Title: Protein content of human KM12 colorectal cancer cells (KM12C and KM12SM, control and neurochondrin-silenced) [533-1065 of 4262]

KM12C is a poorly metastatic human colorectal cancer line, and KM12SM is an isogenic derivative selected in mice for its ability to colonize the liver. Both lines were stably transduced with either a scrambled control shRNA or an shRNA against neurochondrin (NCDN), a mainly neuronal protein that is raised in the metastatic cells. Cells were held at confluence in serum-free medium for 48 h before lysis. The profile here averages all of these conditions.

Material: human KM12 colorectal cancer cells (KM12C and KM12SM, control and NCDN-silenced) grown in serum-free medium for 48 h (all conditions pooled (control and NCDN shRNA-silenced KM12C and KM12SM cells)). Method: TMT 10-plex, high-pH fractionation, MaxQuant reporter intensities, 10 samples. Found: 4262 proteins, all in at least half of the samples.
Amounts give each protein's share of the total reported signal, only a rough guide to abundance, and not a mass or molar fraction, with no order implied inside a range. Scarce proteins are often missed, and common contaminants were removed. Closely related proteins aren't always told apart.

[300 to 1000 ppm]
ATP-binding cassette sub-family F member 1 (ABCF1); 3-ketoacyl-CoA thiolase, mitochondrial (ACAA2); Very long-chain specific acyl-CoA dehydrogenase, mitochondrial (ACADVL); Cytoplasmic aconitate hydratase (ACO1); Alpha-adducin (ADD1); Alcohol dehydrogenase class-3 (ADH5); Adenylosuccinate synthetase isozyme 2 (ADSS2); S-adenosylhomocysteine hydrolase-like protein 1 (AHCYL1).
Activator of 90 kDa heat shock protein ATPase homolog 1 (AHSA1); Aminoacyl tRNA synthase complex-interacting multifunctional protein 1 (AIMP1); Adenylate kinase isoenzyme 1 (AK1); Adenylate kinase 2, mitochondrial (AK2); GTP:AMP phosphotransferase AK3, mitochondrial (AK3); Aldo-keto reductase family 1 member A1 (AKR1A1); Aldo-keto reductase family 1 member C3 (AKR1C3/AKR1C4); Aflatoxin B1 aldehyde reductase member 2 (AKR7A2/AKR7L).
Methylmalonate-semialdehyde/malonate-semialdehyde dehydrogenase [acylating], mitochondrial (ALDH6A1); Anillin (ANLN); Annexin A7 (ANXA7); AP-3 complex subunit delta-1 (AP3D1); Acylamino-acid-releasing enzyme (APEH); MICOS complex subunit MIC27 (APOOL); Rho GDP-dissociation inhibitor 1 (ARHGDIA); Actin-related protein 2/3 complex subunit 1A (ARPC1A).
Actin-related protein 2/3 complex subunit 1B (ARPC1B); Actin-related protein 2/3 complex subunit 5 (ARPC5); Aspartyl/asparaginyl beta-hydroxylase (ASPH); Plasma membrane calcium-transporting ATPase 1 (ATP2B1); ATP synthase F(1) complex subunit epsilon, mitochondrial (ATP5F1E/ATP5F1EP2); ATP synthase peripheral stalk subunit b, mitochondrial (ATP5PB); V-type proton ATPase subunit C 1 (ATP6V1C1); Ataxin-2-like protein (ATXN2L).
Tyrosine-protein kinase BAZ1B (BAZ1B); Ribosome biogenesis protein BRX1 homolog (BRIX1); Transcription factor BTF3 (BTF3); Mitotic checkpoint protein BUB3 (BUB3); eIF5-mimic protein 1 (BZW2); Calumenin (CALU); Calpain-1 catalytic subunit (CAPN1); Caprin-1 (CAPRIN1).
Serine/threonine-protein kinase MRCK beta (CDC42BPB); Chromodomain-helicase-DNA-binding protein 4 (CHD4); Charged multivesicular body protein 2b (CHMP2B); Charged multivesicular body protein 4b (CHMP4B); Anamorsin (CIAPIN1); CAP-Gly domain-containing linker protein 1 (CLIP1); CCR4-NOT transcription complex subunit 1 (CNOT1); 2',3'-cyclic-nucleotide 3'-phosphodiesterase (CNP).
Procollagen galactosyltransferase 1 (COLGALT1); Coatomer subunit beta' (COPB2); Coatomer subunit gamma-1 (COPG1); Cytochrome c oxidase subunit 6C (COX6C); Copine-3 (CPNE3); Carnitine O-palmitoyltransferase 2, mitochondrial (CPT2); C-terminal-binding protein 2 (CTBP2); Catenin beta-1 (CTNNB1).
Cytochrome c (CYCS); Dolichyl-diphosphooligosaccharide--protein glycosyltransferase 48 kDa subunit (DDOST); ATP-dependent RNA helicase DDX18 (DDX18); ATP-dependent RNA helicase DDX19A (DDX19A); Death-inducer obliterator 1 (DIDO1); DnaJ homolog subfamily B member 1 (DNAJB1); DnaJ homolog subfamily C member 9 (DNAJC9); Dynamin-1-like protein (DNM1L).
Dipeptidyl peptidase 3 (DPP3); Developmentally-regulated GTP-binding protein 2 (DRG2); Desmoglein-2 (DSG2); Destrin (DSTN); Thymidylate kinase (DTYMK); Cytoplasmic dynein 1 light intermediate chain 1 (DYNC1LI1); Cytoplasmic dynein 1 light intermediate chain 2 (DYNC1LI2); Delta(3,5)-Delta(2,4)-dienoyl-CoA isomerase, mitochondrial (ECH1).
Proteasome adapter and scaffold protein ECM29 (ECPAS); Elongation factor 1-beta (EEF1B2); Peroxisomal bifunctional enzyme (EHHADH); Eukaryotic translation initiation factor 2 subunit 3 (EIF2S3/EIF2S3B); Eukaryotic translation initiation factor 3 subunit G (EIF3G); Eukaryotic translation initiation factor 3 subunit I (EIF3I); Eukaryotic initiation factor 4A-III (EIF4A3); ELAV-like protein 1 (ELAVL1).
Elongin-B (ELOB); Epithelial cell adhesion molecule (EPCAM); ERO1-like protein alpha (ERO1A); Extended synaptotagmin-1 (ESYT1); Extended synaptotagmin-2 (ESYT2); Fatty acid-binding protein 5 (FABP5); Constitutive coactivator of PPAR-gamma-like protein 1 (FAM120A); rRNA 2'-O-methyltransferase fibrillarin (FBL).
Farnesyl pyrophosphate synthase (FDPS); Flap endonuclease 1 (FEN1); Protein flightless-1 homolog (FLII); GDP-mannose 4,6 dehydratase (GMDS); Guanine nucleotide-binding protein G(s) subunit alpha isoforms XLas (GNAS); Guanine nucleotide-binding protein-like 3 (GNL3); Golgin subfamily A member 3 (GOLGA3); Golgin subfamily B member 1 (GOLGB1).
GrpE protein homolog 1, mitochondrial (GRPEL1); Histone H2B type 2-E (H2BC21/H2BC3/H2BC17/…); Beta-hexosaminidase subunit alpha (HEXA); Huntingtin-interacting protein 1-related protein (HIP1R); High mobility group protein HMG-I/HMG-Y (HMGA1); Heme oxygenase 2 (HMOX2); Heterogeneous nuclear ribonucleoprotein D-like (HNRNPDL); Heterogeneous nuclear ribonucleoprotein H (HNRNPH1).
3-hydroxyacyl-CoA dehydrogenase type-2 (HSD17B10); E3 ubiquitin-protein ligase HUWE1 (HUWE1); Inosine-5'-monophosphate dehydrogenase 2 (IMPDH2); Importin-5 (IPO5); Ras GTPase-activating-like protein IQGAP2 (IQGAP2); Integrin alpha-6 (ITGA6); Integrin beta-1 (ITGB1); Isovaleryl-CoA dehydrogenase, mitochondrial (IVD).
Far upstream element-binding protein 2 (KHSRP); Kinesin-like protein KIF11 (KIF11); Ladinin-1 (LAD1); Lysosome-associated membrane glycoprotein 1 (LAMP1); DNA ligase 1 (LIG1); Protein ERGIC-53 (LMAN1); Leucine-rich repeat-containing protein 47 (LRRC47); Leucine-rich repeat flightless-interacting protein 1 (LRRFIP1).
Putative RNA-binding protein Luc7-like 2 (LUC7L2); Cell growth-regulating nucleolar protein (LYAR); Dolichyl-diphosphooligosaccharide--protein glycosyltransferase subunit MAGT1 (MAGT1); Dual specificity mitogen-activated protein kinase kinase 1 (MAP2K1); Microtubule-associated protein RP/EB family member 1 (MAPRE1); Serine/threonine-protein kinase MARK2 (MARK2); Methionine--tRNA ligase, cytoplasmic (MARS1); DNA replication licensing factor MCM2 (MCM2).
DNA replication licensing factor MCM6 (MCM6); Calcium uniporter protein, mitochondrial (MCU); NADP-dependent malic enzyme (ME1); MICOS complex subunit MIC13 (MICOS13); Methylmalonyl-CoA mutase, mitochondrial (MMUT); Mannosyl-oligosaccharide glucosidase (MOGS); Small ribosomal subunit protein uS5m (MRPS5); Ribosome-recycling factor, mitochondrial (MRRF).
Mitochondrial carrier homolog 2 (MTCH2); Myosin regulatory light chain 12A (MYL12A/MYL12B/MYL9); Unconventional myosin-VI (MYO6); Nicotinamide phosphoribosyltransferase (NAMPT); RNA cytidine acetyltransferase (NAT10); NADH dehydrogenase [ubiquinone] iron-sulfur protein 3, mitochondrial (NDUFS3); Ribosome quality control complex subunit NEMF (NEMF); Glycylpeptide N-tetradecanoyltransferase 1 (NMT1).
Nucleolar protein 58 (NOP58); RNA cytosine C(5)-methyltransferase NSUN2 (NSUN2); 5'-nucleotidase domain-containing protein 1 (NT5DC1); ADP-sugar pyrophosphatase (NUDT5); FMR1-interacting protein NUFIP2 (NUFIP2); Ornithine aminotransferase, mitochondrial (OAT); Platelet-activating factor acetylhydrolase IB subunit beta (PAFAH1B1); Bifunctional phosphoribosylaminoimidazole carboxylase/phosphoribosylaminoimidazole succinocarboxamide synthetase (PAICS).
28 kDa heat- and acid-stable phosphoprotein (PDAP1); Protein RRP5 homolog (PDCD11); Pyruvate dehydrogenase E1 component subunit alpha, somatic form, mitochondrial (PDHA1); Pyruvate dehydrogenase protein X component, mitochondrial (PDHX); Protein disulfide-isomerase A6 (PDIA6); Pescadillo homolog (PES1); ATP-dependent 6-phosphofructokinase, liver type (PFKL); ATP-dependent 6-phosphofructokinase, muscle type (PFKM).
6-phosphogluconate dehydrogenase, decarboxylating (PGD); Phosphatidylinositol transfer protein beta isoform (PITPNB); Presequence protease, mitochondrial (PITRM1); Plakophilin-3 (PKP3); Plastin-1 (PLS1); Polyribonucleotide nucleotidyltransferase 1, mitochondrial (PNPT1); DNA polymerase delta subunit 3 (POLD3); DNA-directed RNA polymerase II subunit RPB2 (POLR2B).
Inorganic pyrophosphatase 2, mitochondrial (PPA2); Peptidyl-prolyl cis-trans isomerase D (PPID); Peptidyl-prolyl cis-trans isomerase F, mitochondrial (PPIF); Thioredoxin-dependent peroxide reductase, mitochondrial (PRDX3); Protein arginine N-methyltransferase 1 (PRMT1); Pre-mRNA-processing factor 19 (PRPF19); Protein PRRC2C (PRRC2C); Phosphoserine aminotransferase (PSAT1).
PC4 and SFRS1-interacting protein (PSIP1); Proteasome subunit alpha type-1 (PSMA1); Proteasome subunit alpha type-3 (PSMA3); Proteasome subunit alpha type-4 (PSMA4); Proteasome subunit beta type-1 (PSMB1); 26S proteasome regulatory subunit 7 (PSMC2); 26S proteasome regulatory subunit 6A (PSMC3); 26S proteasome regulatory subunit 6B (PSMC4).
26S proteasome regulatory subunit 8 (PSMC5); 26S proteasome regulatory subunit 10B (PSMC6); 26S proteasome non-ATPase regulatory subunit 12 (PSMD12); 26S proteasome non-ATPase regulatory subunit 13 (PSMD13); 26S proteasome non-ATPase regulatory subunit 7 (PSMD7); Proteasome activator complex subunit 1 (PSME1); Paraspeckle component 1 (PSPC1); Tyrosine-protein phosphatase non-receptor type 11 (PTPN11).
Poly(U)-binding-splicing factor PUF60 (PUF60); Pseudouridylate synthase 1 homolog (PUS1); Ras-related protein Rab-14 (RAB14); Ras-related protein Rab-7a (RAB7A); Ras-related protein Rab-8A (RAB8A); RNA-binding protein 14 (RBM14); RNA-binding protein 25 (RBM25); Reticulocalbin-1 (RCN1).
Retinol dehydrogenase 11 (RDH11); ATP-dependent DNA helicase Q1 (RECQL); Aminopeptidase B (RNPEP); Rho-associated protein kinase 2 (ROCK2); Replication protein A 70 kDa DNA-binding subunit (RPA1); Large ribosomal subunit protein eL14 (RPL14); Large ribosomal subunit protein eL27 (RPL27); Large ribosomal subunit protein eL34 (RPL34).
Large ribosomal subunit protein eL42 (RPL36A); Large ribosomal subunit protein uL2 (RPL8); Small ribosomal subunit protein uS10 (RPS20); Small ribosomal subunit protein uS12 (RPS23); Ribosomal protein eS27-like (RPS27L); Ribosomal protein S6 kinase alpha-1 (RPS6KA1); Ribosomal RNA processing protein 1 homolog B (RRP1B); RNA-splicing ligase RtcB homolog (RTCB).
SUMO-activating enzyme subunit 1 (SAE1); Scaffold attachment factor B1 (SAFB); Serine--tRNA ligase, cytoplasmic (SARS1); U4/U6.U5 tri-snRNP-associated protein 1 (SART1); Lysosome membrane protein 2 (SCARB2); Sec1 family domain-containing protein 1 (SCFD1); Protein transport protein Sec16A (SEC16A); Protein transport protein Sec24C (SEC24C).
Translocation protein SEC62 (SEC62); Septin-11 (SEPTIN11); Splicing factor 3B subunit 3 (SF3B3); Sphingosine-1-phosphate lyase 1 (SGPL1); Solute carrier family 12 member 2 (SLC12A2); Monocarboxylate transporter 1 (SLC16A1); U1 small nuclear ribonucleoprotein A (SNRPA); U2 small nuclear ribonucleoprotein B'' (SNRPB2).
Superoxide dismutase [Mn], mitochondrial (SOD2); SPATS2-like protein (SPATS2L); Kunitz-type protease inhibitor 1 (SPINT1); Signal recognition particle subunit SRP54 (SRP54); Signal recognition particle subunit SRP68 (SRP68); Signal recognition particle 9 kDa protein (SRP9); Serine/arginine-rich splicing factor 3 (SRSF3); Serine/arginine-rich splicing factor 4 (SRSF4).
Stathmin (STMN1); Serine-threonine kinase receptor-associated protein (STRAP); Activated RNA polymerase II transcriptional coactivator p15 (SUB1); Succinate--CoA ligase [ADP/GDP-forming] subunit alpha, mitochondrial (SUCLG1); Protein SGT1 homolog (SUGT1); FACT complex subunit SPT16 (SUPT16H); Transcription elongation regulator 1 (TCERG1); Transcription factor A, mitochondrial (TFAM).
THO complex subunit 2 (THOC2); Thimet oligopeptidase (THOP1); Talin-2 (TLN2); Translation machinery-associated protein 7 (TMA7); Mitochondrial import receptor subunit TOM34 (TOMM34); DNA topoisomerase 2-alpha (TOP2A); Torsin-1A-interacting protein 1 (TOR1AIP1); E3 ubiquitin/ISG15 ligase TRIM25 (TRIM25).
Pre-rRNA-processing protein TSR1 homolog (TSR1); Thiosulfate sulfurtransferase (TST); Twinfilin-1 (TWF1); Twinfilin-2 (TWF2); Thioredoxin reductase 1, cytoplasmic (TXNRD1); Splicing factor U2AF 65 kDa subunit (U2AF2); Ubiquitin-like modifier-activating enzyme 6 (UBA6); E3 UFM1-protein ligase 1 (UFL1).
UTP--glucose-1-phosphate uridylyltransferase (UGP2); Cytochrome b-c1 complex subunit Rieske, mitochondrial (UQCRFS1/UQCRFS1P1); General vesicular transport factor p115 (USO1); Ubiquitin carboxyl-terminal hydrolase 14 (USP14); Vasodilator-stimulated phosphoprotein (VASP); Vacuolar protein sorting-associated protein 29 (VPS29); Vacuolar protein sorting-associated protein 35 (VPS35); von Willebrand factor A domain-containing protein 8 (VWA8).
WW domain-binding protein 11 (WBP11); WD repeat-containing protein 1 (WDR1); WD repeat-containing protein 11 (WDR11); Xaa-Pro aminopeptidase 1 (XPNPEP1); Exportin-1 (XPO1); Y-box-binding protein 1 (YBX1); 14-3-3 protein gamma (YWHAG); Zinc finger RNA-binding protein (ZFR).
Zinc finger protein 638 (ZNF638).

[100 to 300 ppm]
ATP-binding cassette sub-family F member 2 (ABCF2); Acetyl-CoA carboxylase 1 (ACACA); Complex I assembly factor ACAD9, mitochondrial (ACAD9); Peroxisomal acyl-coenzyme A oxidase 1 (ACOX1); Fatty acid CoA ligase Acsl3 (ACSL3); Acetyl-coenzyme A synthetase, cytoplasmic (ACSS2); Actin-related protein 2 (ACTR2); Gamma-adducin (ADD3); Adenosine kinase (ADK); A-kinase anchor protein 8 (AKAP8); Retinaldehyde dehydrogenase 3 (ALDH1A3); Aldehyde dehydrogenase X, mitochondrial (ALDH1B1); Aldehyde dehydrogenase, dimeric NADP-preferring (ALDH3A1); Delta-1-pyrroline-5-carboxylate dehydrogenase, mitochondrial (ALDH4A1); Succinate-semialdehyde dehydrogenase, mitochondrial (ALDH5A1); Acidic leucine-rich nuclear phosphoprotein 32 family member A (ANP32A); Acidic leucine-rich nuclear phosphoprotein 32 family member B (ANP32B); AP-1 complex subunit beta-1 (AP1B1); Adipocyte plasma membrane-associated protein (APMAP).
Arginine and glutamate-rich protein 1 (ARGLU1); Actin-related protein 2/3 complex subunit 5-like protein (ARPC5L); Argininosuccinate lyase (ASL); Endoplasmic reticulum transmembrane helix translocase (ATP13A1); Ataxin-2 (ATXN2); Dehydrogenase/reductase SDR family member 6 (BDH2); Golgi-resident adenosine 3',5'-bisphosphate 3'-phosphatase (BPNT2); Bromodomain-containing protein 4 (BRD4); Leydig cell tumor 10 kDa protein homolog (C19orf53); Carbonic anhydrase 2 (CA2); Calpain-2 catalytic subunit (CAPN2); F-actin-capping protein subunit beta (CAPZB); Carbonyl reductase [NADPH] 1 (CBR1); Chromobox protein homolog 3 (CBX3); Coiled-coil domain-containing protein 86 (CCDC86); CD44 antigen (CD44); CD9 antigen (CD9); Cyclin-dependent kinase 1 (CDK1); Calcium homeostasis endoplasmic reticulum protein (CHERP).
Cysteine and histidine-rich domain-containing protein 1 (CHORDC1); Creatine kinase U-type, mitochondrial (CKMT1A); Calponin-2 (CNN2); Coatomer subunit gamma-2 (COPG2); COP9 signalosome complex subunit 4 (COPS4); Coronin-1B (CORO1B); Copine-1 (CPNE1); Carnitine O-palmitoyltransferase 1, liver isoform (CPT1A); Carnitine O-acetyltransferase (CRAT); Quinone oxidoreductase (CRYZ); Cleavage stimulation factor subunit 3 (CSTF3); RNA polymerase-associated protein CTR9 homolog (CTR9); Cytochrome c1, heme protein, mitochondrial (CYC1); Cytoplasmic FMR1-interacting protein 1 (CYFIP1); m7GpppX diphosphatase (DCPS); Dynactin subunit 1 (DCTN1); Dynactin subunit 2 (DCTN2); ATP-dependent RNA helicase DDX50 (DDX50); Density-regulated protein (DENR).
7-dehydrocholesterol reductase (DHCR7); Dehydrogenase/reductase SDR family member 4 (DHRS4/DHRS4L1); Exosome complex exonuclease RRP44 (DIS3); DnaJ homolog subfamily A member 1 (DNAJA1); DnaJ homolog subfamily C member 10 (DNAJC10); DnaJ homolog subfamily C member 2 (DNAJC2); DnaJ homolog subfamily C member 7 (DNAJC7); Desmoplakin (DSP); Probable rRNA-processing protein EBP2 (EBNA1BP2); Elongation factor 1-delta (EEF1D); Translation initiation factor eIF2B subunit alpha (EIF2B1); Eukaryotic translation initiation factor 3 subunit F (EIF3F); Eukaryotic translation initiation factor 3 subunit J (EIF3J); Epidermal growth factor receptor kinase substrate 8 (EPS8); Erlin-2 (ERLIN2); Endoplasmic reticulum resident protein 29 (ERP29); Endoplasmic reticulum resident protein 44 (ERP44); Eukaryotic peptide chain release factor subunit 1 (ETF1); Persulfide dioxygenase ETHE1, mitochondrial (ETHE1).
Phenylalanine--tRNA ligase alpha subunit (FARSA); Peptidyl-prolyl cis-trans isomerase FKBP5 (FKBP5); Peptidyl-prolyl cis-trans isomerase FKBP9 (FKBP9); Fascin (FSCN1); Far upstream element-binding protein 3 (FUBP3); RNA-binding protein FXR1 (FXR1); Galactose mutarotase (GALM); Polypeptide N-acetylgalactosaminyltransferase 2 (GALNT2); Glutamate--cysteine ligase catalytic subunit (GCLC); GDP-L-fucose synthase (GFUS); Gamma-glutamylcyclotransferase (GGCT); Golgi apparatus protein 1 (GLG1); Lactoylglutathione lyase (GLO1); Guanine nucleotide-binding protein G(I)/G(S)/G(T) subunit beta-2 (GNB2/GNB4); Aspartate aminotransferase, mitochondrial (GOT2); Growth factor receptor-bound protein 2 (GRB2); Gelsolin (GSN); Glutathione S-transferase kappa 1 (GSTK1); Glutathione S-transferase omega-1 (GSTO1).
Transcription initiation factor IIE subunit beta (GTF2E2); General transcription factor IIF subunit 2 (GTF2F2); Histone deacetylase 1 (HDAC1); Haloacid dehalogenase-like hydrolase domain-containing 5 (HDHD5); Beta-hexosaminidase subunit beta (HEXB); Hydroxymethylglutaryl-CoA lyase, mitochondrial (HMGCL); Non-histone chromosomal protein HMG-14 (HMGN1); Heterogeneous nuclear ribonucleoprotein F (HNRNPF); Heterogeneous nuclear ribonucleoprotein U-like protein 1 (HNRNPUL1); Protein Hook homolog 1 (HOOK1); Hypoxanthine-guanine phosphoribosyltransferase (HPRT1); Heat shock 70 kDa protein 4L (HSPA4L); Insulin-like growth factor 2 mRNA-binding protein 2 (IGF2BP2); Protein Red (IK); Integrin beta-4 (ITGB4); KH domain-containing, RNA-binding, signal transduction-associated protein 1 (KHDRBS1); Kinesin-like protein KIF2A (KIF2A); Kinesin light chain 1 (KLC1); Serine beta-lactamase-like protein LACTB, mitochondrial (LACTB).
La-related protein 4B (LARP4B); Leucine--tRNA ligase, mitochondrial (LARS2); LIM domain and actin-binding protein 1 (LIMA1); LIM domain only protein 7 (LMO7); Leucyl-cystinyl aminopeptidase (LNPEP); Lymphocyte antigen 75 (LY75); Acyl-protein thioesterase 1 (LYPLA1); Ensconsin (MAP7); Methylcrotonoyl-CoA carboxylase subunit alpha, mitochondrial (MCCC1); DNA replication licensing factor MCM5 (MCM5); Malignant T-cell-amplified sequence 1 (MCTS1); Microfibrillar-associated protein 1 (MFAP1); Glutathione S-transferase 3, mitochondrial (MGST3); Transport and Golgi organization protein 1 homolog (MIA3); Large ribosomal subunit protein uL15m (MRPL15); Large ribosomal subunit protein mL39 (MRPL39); Large ribosomal subunit protein mL44 (MRPL44); Small ribosomal subunit protein uS15m (MRPS15); Small ribosomal subunit protein mS22 (MRPS22).
Small ribosomal subunit protein uS9m (MRPS9); Metastasis-associated protein MTA1 (MTA1); Metastasis-associated protein MTA2 (MTA2); S-methyl-5'-thioadenosine phosphorylase (MTAP); Protein LYRIC (MTDH); Diphosphomevalonate decarboxylase (MVD); Mevalonate kinase (MVK); Unconventional myosin-XVIIIa (MYO18A); Unconventional myosin-Ic (MYO1C); Unconventional myosin-Ie (MYO1E); N-alpha-acetyltransferase 25, NatB auxiliary subunit (NAA25); Nucleosome assembly protein 1-like 4 (NAP1L4); NF-kappa-B-repressing factor (NKRF); BOS complex subunit NOMO3 (NOMO3/NOMO1/NOMO2); Nardilysin (NRDC); Sterol-4-alpha-carboxylate 3-dehydrogenase, decarboxylating (NSDHL); Cleavage and polyadenylation specificity factor subunit 5 (NUDT21); Protein O-GlcNAcase (OGA); Oxysterol-binding protein 1 (OSBP).
Prolyl 4-hydroxylase subunit alpha-1 (P4HA1); Polyadenylate-binding protein 4 (PABPC4); Palladin (PALLD); Bifunctional 3'-phosphoadenosine 5'-phosphosulfate synthase 1 (PAPSS1); Bifunctional 3'-phosphoadenosine 5'-phosphosulfate synthase 2 (PAPSS2); Phosphoenolpyruvate carboxykinase [GTP], mitochondrial (PCK2); Choline-phosphate cytidylyltransferase A (PCYT1A); Programmed cell death protein 4 (PDCD4); Phosphatidylethanolamine-binding protein 1 (PEBP1); Phosphatidylinositol-binding clathrin assembly protein (PICALM); Plakophilin-2 (PKP2); Phospholipase A-2-activating protein (PLAA); DNA polymerase beta (POLB); DNA-directed RNA polymerase I subunit RPA1 (POLR1A); Peptidyl-prolyl cis-trans isomerase-like 4 (PPIL4); Protein phosphatase methylesterase 1 (PPME1); Serine/threonine-protein phosphatase 2A 55 kDa regulatory subunit B alpha isoform (PPP2R2A); cAMP-dependent protein kinase catalytic subunit alpha (PRKACA/PRKACB); Protein arginine N-methyltransferase 5 (PRMT5).
U4/U6 small nuclear ribonucleoprotein Prp31 (PRPF31); U4/U6 small nuclear ribonucleoprotein Prp4 (PRPF4); Proteasome subunit alpha type-7 (PSMA7); Small ribosomal subunit protein mS39 (PTCD3); Prostaglandin reductase 1 (PTGR1); Tyrosine-protein phosphatase non-receptor type 1 (PTPN1); Pseudouridylate synthase 7 homolog (PUS7); Ras-related protein Rab-11A (RAB11A); Ras-related protein Rab-2A (RAB2A); mRNA export factor RAE1 (RAE1); Ras-related protein Ral-A (RALA); Ran-specific GTPase-activating protein (RANBP1); Retinoblastoma-associated protein (RB1); RNA-binding protein 10 (RBM10); RNA-binding protein 28 (RBM28); Receptor expression-enhancing protein 5 (REEP5); All-trans-retinol 13,14-reductase (RETSAT); RNA exonuclease 4 (REXO4); RNA-binding protein RO60 (RO60).
Large ribosomal subunit protein eL18 (RPL18); Large ribosomal subunit protein eL22 (RPL22); Large ribosomal subunit protein uL15 (RPL27A); Large ribosomal subunit protein eL31 (RPL31); Large ribosomal subunit protein uL29 (RPL35); Dolichyl-diphosphooligosaccharide--protein glycosyltransferase subunit 2 (RPN2); Small ribosomal subunit protein uS11 (RPS14); Small ribosomal subunit protein uS19 (RPS15); Small ribosomal subunit protein eS17 (RPS17); RNA polymerase-associated protein RTF1 homolog (RTF1); Reticulon-4 (RTN4); RUN and FYVE domain-containing protein 1 (RUFY1); RuvB-like 1 (RUVBL1); Protein S100-A6 (S100A6); Histone deacetylase complex subunit SAP18 (SAP18); SAP domain-containing ribonucleoprotein (SARNP); SCY1-like protein 2 (SCYL2); Protein transport protein Sec23A (SEC23A); Serpin B6 (SERPINB6).
Splicing factor 3A subunit 3 (SF3A3); Splicing factor, suppressor of white-apricot homolog (SFSWAP); Sideroflexin-1 (SFXN1); Paired amphipathic helix protein Sin3a (SIN3A); Sodium-coupled neutral amino acid symporter 1 (SLC38A1); Small acidic protein (SMAP); SWI/SNF complex subunit SMARCC1 (SMARCC1); SWI/SNF complex subunit SMARCC2 (SMARCC2); U1 small nuclear ribonucleoprotein 70 kDa (SNRNP70); Small nuclear ribonucleoprotein Sm D2 (SNRPD2); Sorting nexin-5 (SNX5); Protein SON (SON); Signal recognition particle subunit SRP72 (SRP72); Serine/arginine repetitive matrix protein 1 (SRRM1); Serine/arginine-rich splicing factor 1 (SRSF1); Serine/arginine-rich splicing factor 11 (SRSF11); Translocon-associated protein subunit gamma (SSR3); Signal transducer and activator of transcription 1-alpha/beta (STAT1); Stomatin-like protein 2, mitochondrial (STOML2).
Syntaxin-binding protein 3 (STXBP3); Transcription elongation factor SPT5 (SUPT5H); Transcription elongation factor SPT6 (SUPT6H); Transducin beta-like protein 2 (TBL2); Transcription elongation factor A protein 1 (TCEA1); Very-long-chain enoyl-CoA reductase (TECR); Testin (TES); Tight junction protein 1 (TJP1); Calcium load-activated calcium channel (TMCO1); Transmembrane emp24 domain-containing protein 2 (TMED2); Thymosin beta-4 (TMSB4X); Transportin-1 (TNPO1); Tetratricopeptide repeat protein 19, mitochondrial (TTC19); Thioredoxin (TXN); Uveal autoantigen with coiled-coil domains and ankyrin repeats (UACA); NEDD8-conjugating enzyme Ubc12 (UBE2M); Uridine 5'-monophosphate synthase (UMPS); Protein unc-45 homolog A (UNC45A); Ubiquitin carboxyl-terminal hydrolase 10 (USP10).
Valine--tRNA ligase (VARS1); Vacuolar protein sorting-associated protein 26A (VPS26A); Serine/threonine-protein kinase VRK1 (VRK1); 5'-3' exoribonuclease 2 (XRN2); Zinc finger CCCH domain-containing protein 18 (ZC3H18).